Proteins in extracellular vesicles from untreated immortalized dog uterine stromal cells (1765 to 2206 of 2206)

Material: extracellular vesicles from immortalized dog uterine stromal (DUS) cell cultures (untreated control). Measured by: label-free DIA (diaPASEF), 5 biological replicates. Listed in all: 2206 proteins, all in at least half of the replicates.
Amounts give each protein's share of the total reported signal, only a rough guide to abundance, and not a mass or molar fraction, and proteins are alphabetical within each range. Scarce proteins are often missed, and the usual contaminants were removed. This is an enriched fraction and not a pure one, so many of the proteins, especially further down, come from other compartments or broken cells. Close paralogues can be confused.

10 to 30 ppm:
ABCA1 – ATP binding cassette subfamily A member 1
ACAD11 – Acyl-CoA dehydrogenase family member 11
ACADVL – Acyl-CoA dehydrogenase very long chain
ACTR10 – Actin related protein 10
ADGRL2 – Adhesion G protein-coupled receptor L2
AGFG1 – ArfGAP with FG repeats 1
AIMP1 – Aminoacyl tRNA synthetase complex interacting multifunctional protein 1
AIMP2 – Aminoacyl tRNA synthase complex-interacting multifunctional protein 2
AIP – peptidylprolyl isomerase
ALDH16A1 – Aldehyde dehydrogenase 16 family member A1
ALDH1L1 – 10-formyltetrahydrofolate dehydrogenase
ALDH3A2 – Aldehyde dehydrogenase
ALDH7A1 – aldehyde dehydrogenase (NAD(+))
AMOTL2 – Angiomotin-like protein 2
ANKIB1 – RBR-type E3 ubiquitin transferase
ANKRD17 – Ankyrin repeat domain 17
ANPEP – Aminopeptidase N
AP1S1 – AP complex subunit sigma
AP3D1 – Adaptor related protein complex 3 subunit delta 1
ARHGEF2 – Rho guanine nucleotide exchange factor 2
ARL15 – ADP ribosylation factor like GTPase 15
ATM – Serine-protein kinase ATM
ATP11B – Phospholipid-transporting ATPase
ATP11C – Phospholipid-transporting ATPase
ATP6AP2 – Renin receptor
ATRN – Attractin
BAG5 – BAG cochaperone 5
BAG6 – Large proline-rich protein BAG6
BCAT1 – Branched-chain-amino-acid aminotransferase
BLOC1S1 – Biogenesis of lysosome-related organelles complex 1 subunit 1
BLVRA – Biliverdin reductase A
C2CD5 – C2 calcium dependent domain containing 5
CAB39 – Calcium binding protein 39
CANX – Calnexin
CAP1 – Adenylyl cyclase-associated protein
CCDC93 – Coiled-coil domain-containing protein 93
CDC42BPA – non-specific serine/threonine protein kinase
CDK4 – Cyclin dependent kinase 4
CDK9 – Cyclin dependent kinase 9
CEBPZ – CCAAT enhancer binding protein zeta
CELSR2 – Cadherin EGF LAG seven-pass G-type receptor 2
CHAF1A – Chromatin assembly factor 1 subunit A
CHAF1B – Chromatin assembly factor 1 subunit B
CHD1 – DNA helicase
CLINT1 – Clathrin interactor 1
CLNS1A – Methylosome subunit pICln
COLGALT1 – Collagen beta(1-O)galactosyltransferase 1
COMMD1 – COMM domain-containing protein 1
COPS2 – COP9 signalosome subunit 2
COPS8 – COP9 signalosome complex subunit 8
CRK – CRK proto-oncogene, adaptor protein
CRKL – CRK like proto-onco, adaptor protein
CSNK2A1 – Protein kinase domain-containing protein
CSTF3 – Cleavage stimulation factor subunit 3
CUL1 – Cullin 1
DAB2 – DAB adaptor protein 2
DDOST – Dolichyl-diphosphooligosaccharide--protein glycosyltransferase 48 kDa subunit
DDT – D-dopachrome decarboxylase
DDX39A – RNA helicase
DDX42 – RNA helicase
DDX54 – RNA helicase
DHCR7 – 7-dehydrocholesterol reductase
DHX36 – RNA helicase
DIP2A – Disco interacting protein 2 homolog A
DNAJC13 – DnaJ heat shock protein family (Hsp40) member C13
DPP9 – Dipeptidyl peptidase 9
DSG2 – Desmoglein 2
DVL2 – Dishevelled segment polarity protein 2
ECPAS – Ecm29 proteasome adaptor and scaffold
ELOA – Elongin-A
ELP1 – Elongator complex protein 1
EML4 – EMAP like 4
EPS15L1 – Epidermal growth factor receptor pathway substrate 15 like 1
EXOC3 – Exocyst complex component 3
EXOC6B – Exocyst complex component
EXOSC6 – Exoribonuclease phosphorolytic domain-containing protein
EZH2 – Histone-lysine N-methyltransferase EZH2
FAM171A2 – Family with sequence similarity 171 member A2
FAM171B – Family with sequence similarity 171 member B
FAM98A – Family with sequence similarity 98 member A
FAR1 – Fatty acyl-CoA reductase
FH – Fumarate hydratase, mitochondrial
FRG1 – Protein FRG1
FRYL – FRY like transcription coactivator
G3BP1 – G3BP stress granule assembly factor 1
GBA1 – Glucosylceramidase
GBE1 – 1,4-alpha-glucan branching enzyme
GEMIN4 – Gem nuclear organelle associated protein 4
GOT2 – Aspartate aminotransferase
GPRC5B – G protein-coupled receptor class C group 5 member B
GSTK1 – Glutathione S-transferase kappa
HADHA – enoyl-CoA hydratase
HECTD1 – E3 ubiquitin-protein ligase
HEG1 – Heart development protein with EGF like domains 1
HERC4 – HECT and RLD domain containing E3 ubiquitin protein ligase 4
HEXB – Beta-hexosaminidase
IDE – Insulin degrading enzyme
IDH3A – Isocitrate dehydrogenase
IGSF3 – Immunoglobulin superfamily member 3
IQGAP2 – IQ motif containing GTPase activating protein 2
L3HYPDH – trans-L-3-hydroxyproline dehydratase
LACTB2 – Endoribonuclease LACTB2
LARP1 – La ribonucleoprotein 1, translational regulator
LAS1L – LAS1 like ribosome biosis factor
LMO7 – LIM domain 7
LOC102151399 – Ribosome biogenesis protein NSA2 homolog
LOC119870501 – SWI/SNF related, matrix associated, actin dependent regulator of chromatin, subfamily e, member 1
LOC479912 – glutathione transferase
LRRC40 – Leucine rich repeat containing 40
LRRFIP1 – LRR binding FLII interacting protein 1
LSS – Terpene cyclase/mutase family member
MAN2B1 – Alpha-mannosidase
MANBA – beta-mannosidase
MCMBP – Mini-chromosome maintenance complex-binding protein
METTL26 – Methyltransferase like 26
MGRN1 – E3 ubiquitin-protein ligase
MLST8 – Target of rapamycin complex subunit LST8
MMP19 – Matrix metallopeptidase 19
MON2 – Protein MON2 homolog
MREG – Melanoregulin
MTA3 – Metastasis associated 1 family member 3
MYCBP2 – RCR-type E3 ubiquitin transferase
MYH3 – Myosin heavy chain 3
MYO1E – Myosin IE
MYO5A – Myosin VA
NAP1L4 – Nucleosome assembly protein 1 like 4
NEDD1 – NEDD1 gamma-tubulin ring complex targeting factor
NEK9 – NIMA related kinase 9
NFATC2IP – Nuclear factor of activated T cells 2 interacting protein
NIP7 – 60S ribosome subunit biogenesis protein NIP7 homolog
NOC3L – Nucleolar complex protein 3 homolog
NOL11 – Nucleolar protein 11
NOP16 – Nucleolar protein 16
NOTCH1 – Neurogenic locus notch homolog protein 1
NPR2 – Guanylate cyclase
NUDT5 – Nudix hydrolase 5
OAS2 – 2'-5' oligoadenylate synthase
OPA1 – Dynamin-like 120 kDa protein, mitochondrial
OSBPL9 – Oxysterol-binding protein
OSGEP – tRNA N6-adenosine threonylcarbamoyltransferase
P4HA1 – procollagen-proline 4-dioxygenase
PCDH1 – Protocadherin 1
PCYOX1 – Prenylcysteine oxidase 1
PCYT1A – choline-phosphate cytidylyltransferase
PDCD11 – Programmed cell death 11
PDCD5 – Programmed cell death 5
PDLIM1 – PDZ and LIM domain 1
PDS5A – PDS5 cohesin associated factor A
PDXDC1 – Pyridoxal dependent decarboxylase domain containing 1
PELP1 – Proline, glutamate and leucine rich protein 1
PFDN2 – Prefoldin subunit 2
PGAM5 – PGAM family member 5, mitochondrial serine/threonine protein phosphatase
PGRMC2 – Progesterone receptor membrane component 2
PHACTR4 – Phosphatase and actin regulator 4
PHIP – Pleckstrin homology domain interacting protein
PHKB – Phosphorylase b kinase regulatory subunit
PIK3C3 – Phosphatidylinositol 3-kinase catalytic subunit type 3
PIK3R4 – non-specific serine/threonine protein kinase
PLD1 – Phospholipase
PLSCR4 – Phospholipid scramblase
PPAN – Peter pan homolog
PPFIBP1 – PPFIA binding protein 1
PRKCD – Protein kinase C delta type
PRKCI – Protein kinase C iota type
PRKG1 – cGMP-dependent protein kinase
PROCR – Protein C receptor
PRPF38A – Pre-mRNA-splicing factor 38A
PRPF40A – Pre-mRNA processing factor 40 homolog A
PRPSAP1 – Phosphoribosyl pyrophosphate synthetase associated protein 1
PRRC1 – Proline rich coiled-coil 1
PSME1 – Proteasome activator subunit 1
PTGIS – Prostaglandin I2 synthase
PTK2 – non-specific protein-tyrosine kinase
PTPRJ – protein-tyrosine-phosphatase
PWP2 – PWP2 small subunit processome component
RAB11FIP5 – RAB11 family interacting protein 5
RAB3A – Ras-related protein Rab-3
RAB3GAP2 – RAB3 GTPase activating non-catalytic protein subunit 2
RABEP2 – Rabaptin, RAB GTPase binding effector protein 2
RABGAP1 – RAB GTPase activating protein 1
RAP2C – Ras-related protein Rap-2
RASA1 – RAS p21 protein activator 1
RBM34 – RNA binding motif protein 34
RFC4 – Replication factor C subunit 4
RHOG2 – Ras homolog family member G
RMC1 – Regulator of MON1-CCZ1
RO60 – Ro60, Y RNA binding protein
RRP1 – Ribosomal RNA processing 1
RSL24D1 – Ribosomal L24 domain containing 1
RTCA – RNA 3'-terminal-phosphate cyclase (ATP)
RTN4 – Reticulon
SAE1 – SUMO1 activating enzyme subunit 1
SDHA – Succinate dehydrogenase [ubiquinone] flavoprotein subunit, mitochondrial
SEC24A – SEC24 homolog A, COPII coat complex component
SEMA3B – Semaphorin 3B
SF3B6 – Splicing factor 3b subunit 6
SHCBP1 – SHC binding and spindle associated 1
SIRPA – Ig-like domain-containing protein
SKIC8 – WD repeat domain 61
SKP1 – S-phase kinase-associated protein 1
SLC26A2 – Sulfate transporter
SLC5A3 – Sodium/myo-inositol cotransporter
SLK – non-specific serine/threonine protein kinase
SMARCA4 – SWI/SNF related, matrix associated, actin dependent regulator of chromatin, subfamily a, member 4
SNAP29 – Synaptosome associated protein 29
SNX11 – Sorting nexin 11
SNX8 – Sorting nexin 8
SPRYD7 – SPRY domain-containing protein 7
SQSTM1 – Sequestosome 1
SRP14 – Signal recognition particle 14 kDa protein
SRRM1 – Serine and arginine repetitive matrix 1
STAM – Signal transducing adaptor molecule
STAT1 – Signal transducer and activator of transcription
STAT3 – Signal transducer and activator of transcription
STAT6 – Signal transducer and activator of transcription
STRN3 – Striatin 3
SUGP2 – SURP and G-patch domain containing 2
SULF1 – Sulfatase 1
TBL3 – Transducin beta like 3
TEX10 – Testis expressed 10
THOC6 – THO complex 6
THYN1 – Thymocyte nuclear protein 1
TMED4 – RNA helicase
TNPO3 – Transportin 3
TPM2 – Tropomyosin 2
TRIM25 – Tripartite motif containing 25
UBAP2 – Ubiquitin associated protein 2
UNC119B – Unc-119 lipid binding chaperone B
UTP15 – U3 small nucleolar RNA-associated protein 15 homolog
VAPA – VAMP associated protein A
VAPB – VAMP associated protein B and C
VPS37A – VPS37A subunit of ESCRT-I
WASHC1 – WH2 domain-containing protein
WDR36 – WD repeat domain 36
WDR5 – WD repeat domain 5
WDR70 – WD repeat domain 70
WDR91 – WD repeat-containing protein 91
XPNPEP1 – X-prolyl aminopeptidase 1
XPOT – Exportin-T
XRN2 – 5'-3' exoribonuclease
Y-FGCZCont00118 – zz_FGCZCont0117_P02668_CASK_BOVIN blastpHomologue_6.0e-139
Y-FGCZCont00193 – zz_FGCZCont0192_P04040_CATA_HUMAN blastpHomologue_0.0
Y-FGCZCont00477 – ENSEMBL:ENSBTAP00000024146 (Bos taurus) similar to alpha-2-macroglobulin isoform 1
Y-FGCZCont00487
ZNF768 – Zinc finger protein 768

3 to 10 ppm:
ABI2 – Abl interactor 2
ACBD3 – Acyl-CoA binding domain containing 3
ACSL3 – AMP-dependent synthetase/ligase domain-containing protein
ADD3 – Adducin 3
AIDA – Axin interactor, dorsalization associated
ANLN – Anillin actin binding protein
ARMC10 – Armadillo repeat containing 10
ATL3 – Atlastin GTPase 3
BRAF – non-specific serine/threonine protein kinase
BRD4 – Bromodomain containing 4
BUD31 – Protein BUD31 homolog
BYSL – Bystin like
BZW2 – Basic leucine zipper and W2 domains 2
C15H1orf50 – Chromosome 1 open reading frame 50
CALR – Calreticulin
CALU – Calumenin
CBX3 – Chromobox 3
CBX5 – Chromobox 5
CCDC6 – Coiled-coil domain containing 6
CCNK – Cyclin K
CD109 – CD109 molecule
CDC42BPB – non-specific serine/threonine protein kinase
CENPV – Centromere protein V
CETN2 – EF-hand domain-containing protein
CHADL – Ran GTPase activating protein 1
CHEK1 – Serine/threonine-protein kinase Chk1
CHERP – Calcium homeostasis endoplasmic reticulum protein
CHN1 – Chimaerin
CIT – Citron Rho-interacting kinase
CLASP1 – Cytoplasmic linker associated protein 1
CMSS1 – Cms1 ribosomal small subunit homolog
CNNM4 – Metal transporter
COQ8B – Numb-like protein
COX4I1 – Cytochrome c oxidase subunit 4
CPA4 – Carboxypeptidase A4
CRYL1 – Crystallin lambda 1
DCAF7 – DDB1 and CUL4 associated factor 7
DEPTOR – DEP domain containing MTOR interacting protein
DGKZ – Diacylglycerol kinase
DHRS7 – Dehydrogenase/reductase 7
DLST – Dihydrolipoyllysine-residue succinyltransferase component of 2-oxoglutarate dehydrogenase complex, mitochondrial
EIF4G3 – Eukaryotic translation initiation factor 4 gamma 3
EMC2 – ER membrane protein complex subunit 2
ENDOD1 – Endonuclease domain containing 1
ERBB2 – Receptor tyrosine-protein kinase erbB-2
ERLIN2 – Erlin
ERP29 – Endoplasmic reticulum resident protein 29
ESCO2 – Establishment of sister chromatid cohesion N-acetyltransferase 2
ETFA – Electron transfer flavoprotein subunit alpha
EXOC7 – Exocyst complex component 7
EXOSC10 – Exosome component 10
FAF1 – Fas associated factor 1
FAM171A1 – Family with sequence similarity 171 member A1
FTH1 – Ferritin heavy chain
FUT8 – Alpha-(1,6)-fucosyltransferase
GATAD2A – GATA zinc finger domain containing 2A
GDAP2 – Ganglioside induced differentiation associated protein 2
GMFB – Glia maturation factor
GNPDA1 – Glucosamine-6-phosphate isomerase
GNPNAT1 – Glucosamine 6-phosphate N-acetyltransferase
GPD2 – Glycerol-3-phosphate dehydrogenase, mitochondrial
GSTP1 – Glutathione S-transferase
GTPBP1 – GTP binding protein 1
HADHB – Hydroxyacyl-CoA dehydrogenase trifunctional multienzyme complex subunit beta
HAL – Histidine ammonia-lyase
HCFC1 – Host cell factor C1
HGH1 – Protein HGH1 homolog
IL1RAP – Interleukin 1 receptor accessory protein
IMPDH1 – Inosine-5'-monophosphate dehydrogenase
IPO11 – Importin 11
IPO8 – Importin 8
ISOC1 – Isochorismatase domain containing 1
IVD – Isovaleryl-CoA dehydrogenase, mitochondrial
JPT2 – Jupiter microtubule associated homolog 2
KDM1A – Lysine-specific histone demethylase
KIF20A – Kinesin-like protein
KIF2C – Kinesin-like protein
KIF4A – Kinesin family member 4A
LARP4 – La ribonucleoprotein 4
LIG3 – DNA ligase
LOC119870484 – ATP synthase subunit d, mitochondrial
LRP4 – LDL receptor related protein 4
LRRC8C – Leucine rich repeat containing 8 VRAC subunit C
LYPLAL1 – palmitoyl-protein hydrolase
MAP4K5 – Mitogen-activated protein kinase kinase kinase kinase 5
MBD2 – Methyl-CpG binding domain protein 2
MBLAC2 – Metallo-beta-lactamase domain containing 2
MDN1 – Midasin
MED20 – Mediator of RNA polymerase II transcription subunit 20
MRE11 – Double-strand break repair protein
MTHFD1L – formate--tetrahydrofolate ligase
MTMR6 – phosphatidylinositol-3-phosphatase
MYO10 – Myosin X
NAA40 – N-alpha-acetyltransferase 40
NHP2 – Ribonucloprotein
NMD3 – 60S ribosomal export protein NMD3
NMNAT1 – Nicotinamide-nucleotide adenylyltransferase
NOC2L – Nucleolar complex protein 2 homolog
NOL6 – Nucleolar protein 6
NRF1 – Nuclear respiratory factor 1
NUMA1 – Nuclear mitotic apparatus protein 1
NUP155 – Nucleoporin 155
OAT – Ornithine aminotransferase
OPTN – Optineurin
OSBP – Oxysterol-binding protein
OSBPL10 – Oxysterol-binding protein
PALLD – Palladin, cytoskeletal associated protein
PARP12 – Poly(ADP-ribose) polymerase family member 12
PDHB – Pyruvate dehydrogenase E1 component subunit beta
PDIA6 – Protein disulfide-isomerase A6
PIP4K2A – Phosphatidylinositol-5-phosphate 4-kinase type 2 alpha
PITPNB – Phosphatidylinositol transfer protein beta
PLPP1 – Phospholipid phosphatase 1
POF1B – POF1B actin binding protein
PPP2R5D – Serine/threonine-protein phosphatase 2A 56 kDa regulatory subunit
PRCP – Prolylcarboxypeptidase
PRDX3 – Peroxiredoxin 3
PRDX4 – Peroxiredoxin 4
PRUNE1 – Prune exopolyphosphatase 1
RAB11FIP1 – RAB11 family interacting protein 1
RAB32 – Ras-related protein Rab
RBM23 – RNA binding motif protein 23
RBM4B – RNA binding motif protein 4B
RCL1 – RNA terminal phosphate cyclase like 1
RIOX2 – Bifunctional lysine-specific demethylase and histidyl-hydroxylase
RIPOR1 – RHO family interacting cell polarization regulator 1
ROCK2 – Rho-associated protein kinase 2
RPN2 – Dolichyl-diphosphooligosaccharide--protein glycosyltransferase subunit 2
RPP30 – Ribonuclease P/MRP subunit p30
RRP8 – Ribosomal RNA-processing protein 8
SAT2 – FMR1 autosomal homolog 2
SEC61B – Protein transport protein Sec61 subunit beta
SERPINB1 – Serpin family B member 1
SLC6A8 – Transporter
SMARCD3 – SWI/SNF related, matrix associated, actin dependent regulator of chromatin, subfamily d, member 3
SMC6 – Structural maintenance of chromosomes 6
SMG8 – Nonsense-mediated mRNA decay factor SMG8
SPAG1 – Sperm associated antigen 1
SPAG9 – Sperm associated antigen 9
SPATS2 – Spermatogenesis associated serine rich 2
SPECC1 – Sperm antigen with calponin homology and coiled-coil domains 1
SRPRB – Signal recognition particle receptor subunit beta
SSR4 – Translocon-associated protein subunit delta
STAU2 – Double-stranded RNA-binding protein Staufen homolog 2
STK24 – Serine/threonine kinase 24
STK38L – Serine/threonine kinase 38 like
STX17 – Syntaxin 17
TBC1D10B – TBC1 domain family member 10B
TBC1D9B – TBC1 domain family member 9B
THUMPD3 – THUMP domain containing 3
TIGAR – TP53 induced glycolysis regulatory phosphatase
TKFC – Triokinase/FMN cyclase
TLN2 – Talin 2
TMED7 – Transmembrane p24 trafficking protein 7
TMEM104 – Transmembrane protein 104
TMEM33 – Transmembrane protein 33
TNFAIP2 – TNF alpha induced protein 2
TRIM3 – Tripartite motif containing 3
TRIP12 – E3 ubiquitin-protein ligase
TSPAN15 – Tetraspanin
U2AF2 – Splicing factor U2AF subunit
UBE2L3 – UBC core domain-containing protein
UBQLN1 – Ubiquilin 1
UBTF – Upstream binding transcription factor
USP47 – Ubiquitin carboxyl-terminal hydrolase 47
UTP4 – UTP4 small subunit processome component
WDR37 – WD repeat domain 37
WDR76 – WD repeat-containing protein 76
XRN1 – 5'-3' exoribonuclease 1
Y-FGCZCont00027 – zz_FGCZCont0026_P61769_B2MG_HUMAN blastpHomologue_1.0e-86
Y-FGCZCont00037 – zz_FGCZCont0036_P09211_GSTP1_HUMAN blastpHomologue_2.0e-154
Y-FGCZCont00367 – Q1RMK2 TREMBL:Q1RMK2 (Bos taurus) IGHM protein
Y-FGCZCont00493
YTHDC1 – YTH domain-containing family protein

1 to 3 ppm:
ACTN2 – Actinin alpha 2
ALDH18A1 – Delta-1-pyrroline-5-carboxylate synthase
BNIP3 – BCL2 interacting protein 3
COL6A3 – Collagen type VI alpha 3 chain
CSNK2A2 – Casein kinase 2 alpha 2
CTPS2 – CTP synthase
EIF2AK2 – Eukaryotic translation initiation factor 2-alpha kinase 2
FKBP10 – peptidylprolyl isomerase
KIF13B – Kinesin family member 13B
LRCH3 – Leucine rich repeats and calponin homology domain containing 3
MYH8 – Myosin-8
NAGK – N-acetyl-D-glucosamine kinase
NF2 – NF2, moesin-ezrin-radixin like (MERLIN) tumor suppressor
PYGL – Alpha-1,4 glucan phosphorylase
RGS12 – Regulator of G protein signaling 12
RNMT – mRNA cap guanine-N7 methyltransferase
SBF1 – SET binding factor 1
SMU1 – WD40 repeat-containing protein SMU1
STK10 – non-specific serine/threonine protein kinase
TRPV2 – Transient receptor potential cation channel subfamily V member 2
VPS41 – Vacuolar protein sorting-associated protein 41 homolog
ZW10 – Zw10 kinetochore protein

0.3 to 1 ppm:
VPS39 – VPS39 subunit of HOPS complex